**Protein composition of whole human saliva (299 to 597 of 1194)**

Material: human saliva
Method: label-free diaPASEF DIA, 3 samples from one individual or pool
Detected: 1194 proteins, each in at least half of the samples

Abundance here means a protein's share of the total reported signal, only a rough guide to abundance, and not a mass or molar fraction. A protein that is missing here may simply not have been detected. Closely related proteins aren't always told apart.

KLK11: 0.034%; HRNR: 0.034%; PKP3: 0.033%; HMGB2: 0.033%; SBSN: 0.033%; RPL18: 0.032%; ITGAM: 0.032%; PCBP2: 0.032%; S100A4: 0.032%; CCT8: 0.032%; DSTN: 0.032%; RPL27A: 0.032%; ANXA5: 0.032%; CS: 0.032%; S100P: 0.032%; RPS19: 0.032%; S100A12: 0.032%; IGHG4: 0.031%; RPL12: 0.031%; DSC2: 0.031%; CLU: 0.031%; FGA: 0.031%; NAGK: 0.031%; COX4I1: 0.031%; MGP: 0.03%; RPL14: 0.03%.
VPS4B: 0.03%; UPI0001E10119: 0.03%; RPSA: 0.029%; CPNE3: 0.029%; PGLYRP1: 0.029%; GNAI2: 0.029%; CD177: 0.029%; SERPINB13: 0.029%; CRABP2: 0.028%; POF1B: 0.028%; CP: 0.028%; ERP29: 0.028%; RPS12: 0.028%; LAD1: 0.028%; TMSB10: 0.028%; ITGB2: 0.027%; NME2: 0.027%; DSG3: 0.027%; AKR1A1: 0.027%; CDA: 0.027%; BASP1: 0.027%; CLTC: 0.027%; MMP9: 0.027%; PSME1: 0.027%; PSCA: 0.027%; RPS18: 0.027%.
COX5B: 0.026%; YWHAB: 0.026%; DDOST: 0.026%; RPL24: 0.026%; FLNA: 0.026%; KRT6C: 0.026%; IDH2: 0.026%; AHCY: 0.026%; PTGES3: 0.026%; NUCB2: 0.025%; GDI2: 0.025%; RPS27: 0.025%; NMT1: 0.025%; TACSTD2: 0.025%; ATP5F1B: 0.025%; EPS8L2: 0.025%; RPL31: 0.025%; FLG: 0.025%; RPS20: 0.025%; EIF5A: 0.024%; ADH7: 0.024%; TPPP3: 0.024%; GRN: 0.024%; IGHV4-61: 0.024%; MSN: 0.024%; RPS6: 0.024%.
FASN: 0.024%; RPL3: 0.024%; RPL10A: 0.024%; ARPC5: 0.024%; RAN: 0.024%; EIF6: 0.024%; GPI: 0.023%; TXNDC17: 0.023%; RPS3A: 0.023%; GLUL: 0.023%; HNRNPU: 0.023%; SCGB3A1: 0.023%; HOPX: 0.023%; ARPC1B: 0.023%; SLC25A5: 0.022%; ARPC2: 0.022%; ARPC4: 0.022%; UPI0000051388: 0.022%; TPM3: 0.022%; ENDOU: 0.022%; VDAC1: 0.022%; PARK7: 0.022%; EPS8L1: 0.022%; RPL15: 0.021%; RPL13: 0.021%; HSP90AA1: 0.021%.
RPL22: 0.021%; IQGAP1: 0.021%; UPI0001E52D6A: 0.021%; VASP: 0.021%; NDRG1: 0.021%; NACA: 0.021%; APMAP: 0.021%; RPS15A: 0.021%; TUBB: 0.021%; RPS14: 0.021%; RAB7A: 0.021%; UGP2: 0.021%; CKMT1A: 0.021%; H1-0: 0.02%; H1-10: 0.02%; ANXA11: 0.02%; UPI0000051435: 0.02%; UPI0000F1BF2C: 0.02%; RAC1: 0.02%; RAB11A: 0.02%; UPI000005134D: 0.02%; CRYAB: 0.02%; ARPC5L: 0.02%; ANXA8: 0.02%; HNRNPH1: 0.02%; CTNNA1: 0.02%.
NAPRT: 0.02%; UPI00000516EC: 0.02%; RPL27: 0.02%; UBA1: 0.02%; VTN: 0.019%; SPARCL1: 0.019%; CLTB: 0.019%; HADHB: 0.019%; NPEPPS: 0.019%; CAPN2: 0.019%; FAM3D: 0.019%; GSTO1: 0.019%; UPI0001BEE5F5: 0.019%; HSPA9: 0.019%; HSP90B1: 0.019%; CAT: 0.019%; YWHAE: 0.019%; RPS9: 0.019%; UPI000258364D: 0.019%; COX6B1: 0.019%; TCN1: 0.019%; TMOD3: 0.019%; LDHB: 0.019%; NHERF1: 0.018%; SULT2B1: 0.018%; KRT15: 0.018%.
CKAP4: 0.018%; RPL7: 0.018%; ADIRF: 0.018%; SOD1: 0.018%; UPI00000E2D04: 0.018%; HSPA2: 0.018%; APOH: 0.018%; SCP2: 0.018%; GC: 0.018%; PLIN3: 0.018%; CPPED1: 0.017%; RPL36: 0.017%; CTNND1: 0.017%; MDH1: 0.017%; S100A7: 0.017%; VCL: 0.017%; DNAJB1: 0.017%; ARL8B: 0.017%; RPL8: 0.017%; TPD52: 0.017%; IGKV1-39: 0.017%; UPI00291589DE: 0.017%; ARPC1A: 0.017%; PLEC: 0.017%; TMED10: 0.017%; CRIP2: 0.017%.
ALDH9A1: 0.017%; RPS11: 0.016%; NDRG2: 0.016%; TPM1: 0.016%; BCAP31: 0.016%; MTPN: 0.016%; G6PD: 0.016%; PABPC1: 0.016%; TMPRSS11E: 0.016%; BLVRB: 0.016%; LGALS3BP: 0.016%; ALDH2: 0.016%; RPTN: 0.016%; HMGB1: 0.016%; ARG1: 0.016%; RPL9: 0.016%; SLK: 0.016%; A1BG: 0.016%; STOM: 0.016%; IGKV3D-15: 0.016%; CRIP1: 0.016%; RPL23: 0.015%; LAMP1: 0.015%; ARHGDIA: 0.015%; MT-CO2: 0.015%; ATP5ME: 0.015%.
RPL17: 0.015%; ATP5PO: 0.015%; ATP5F1D: 0.015%; ANXA4: 0.015%; RAB2A: 0.015%; MYH14: 0.015%; PCMT1: 0.015%; UPI0029081A95: 0.015%; IGLV1-51: 0.015%; HNRNPA2B1: 0.015%; HNRNPD: 0.015%; CCT3: 0.015%; UPI00000E32FE: 0.015%; HNRNPC: 0.015%; RHOG: 0.015%; CCT7: 0.015%; APOD: 0.015%; TPT1: 0.015%; COX5A: 0.015%; KNG1: 0.015%; LMNB1: 0.015%; CD14: 0.015%; UPI000000AA8C: 0.014%; RPS26: 0.014%; UPI0001FC1393: 0.014%; SOD2: 0.014%.
SERPINB2: 0.014%; ERP44: 0.014%; MAPK1: 0.014%; TECR: 0.014%; ABI1: 0.014%; CMPK1: 0.014%; ACTR2: 0.014%; SLURP2: 0.014%; RPS23: 0.014%; HBG1: 0.014%; ETHE1: 0.014%; PSMD4: 0.014%; PGLS: 0.014%; ALDH1A1: 0.014%; RAP1B: 0.014%; ATP6V1A: 0.014%; CA2: 0.014%; RPL29: 0.014%; GNB2: 0.014%; SERPINB4: 0.014%; ANG: 0.014%; CEACAM8: 0.014%; CDH1: 0.014%; UQCRFS1P1: 0.013%; RPL11: 0.013%; RNASE4: 0.013%.
UBE2N: 0.013%; ETFB: 0.013%; RACK1: 0.013%; RPLP0: 0.013%; LYPLA1: 0.013%; OSTF1: 0.013%; IGLV3-10: 0.013%; RNPEP: 0.013%; HNRNPK: 0.013%; H2AZ1: 0.013%; AKR1B10: 0.013%; QSOX1: 0.013%; KPRP: 0.013%; RPS5: 0.013%; UPI00000C9C89: 0.013%; PDLIM5: 0.013%; TUBB6: 0.013%; UPI001CE41946: 0.013%; TMPRSS11D: 0.013%; DEFB103A: 0.013%; HK1: 0.013%; UPI001C1F059F: 0.013%; COX7A2: 0.013%; RPS3: 0.013%; NPC2: 0.013%; PDLIM1: 0.013%.
HNRNPA1: 0.013%; PYGL: 0.013%; SERPINA3: 0.013%; KRT80: 0.013%; PSMD6: 0.013%; IGKV1-8: 0.013%; CBR3: 0.013%; NUCB1: 0.013%; CORO1C: 0.012%; ST13: 0.012%; HDGF: 0.012%; AK2: 0.012%; UPI0000051351: 0.012%.